**Escherichia coli Exodeoxyribonuclease 7 small subunit (xseB) [P0A8G9]**

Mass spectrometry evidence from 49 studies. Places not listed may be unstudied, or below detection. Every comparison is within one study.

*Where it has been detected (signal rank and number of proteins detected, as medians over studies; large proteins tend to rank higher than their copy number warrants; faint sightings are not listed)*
* cultured cells (Escherichia coli with Piromyces finnis); rank 760 of 1600 (1 study)
* cultured cells; rank 820 of 1700 (40 studies, middle half 640 to 1100)
* cultured cells (Escherichia coli with Escherichia virus T7); rank 1100 of 2700 (1 study)
* cultured cells (Escherichia coli with Escherichia phage hildybeyeler); rank 1100 of 2400 (1 study)
* cultured cells (Escherichia coli with Eggerthella lenta); rank 860 of 1300 (1 study)
* biofilm; rank 1200 of 2100 (2 studies, 840 to 1600)

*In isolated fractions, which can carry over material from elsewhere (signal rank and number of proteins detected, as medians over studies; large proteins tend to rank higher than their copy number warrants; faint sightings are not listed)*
* cultured cells, soluble high molecular weight fraction; rank 380 of 1800 (1 study)
* cultured cells, membrane vesicles, gradient fraction 11; rank 420 of 1900 (1 study)
* cultured cells, insoluble fraction; rank 540 of 2100 (1 study)
* cultured cells, soluble fraction; rank 600 of 2100 (1 study)

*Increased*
* Escherichia coli K-12 MG1655 cells grown in Gutnick minimal medium and nitrogen-starved for 24 h; hfq deletion vs wild type: 1.5x (n=3)
* Escherichia coli ATCC 25922 cells grown in LB to early stationary phase; corramycin (0.125x MIC) vs DMSO: 1.5x (n=4)
* soluble fraction of E. coli delta metC cells grown in minimal medium to stationary phase; Resc4 expression vs natural metC expression: 1.5x (n=3)

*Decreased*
* Escherichia coli ATCC 25922 grown to early stationary phase in Mueller-Hinton broth; nitroxoline-resistant mutant M7 vs wild type: 1.6x (n=4)
* engineered formatotrophic Escherichia coli K4 strains carrying the mevalonate pathway plasmid; evolved K4Me1 vs K4e parental strain, during mevalonate production: 1.8x (n=4)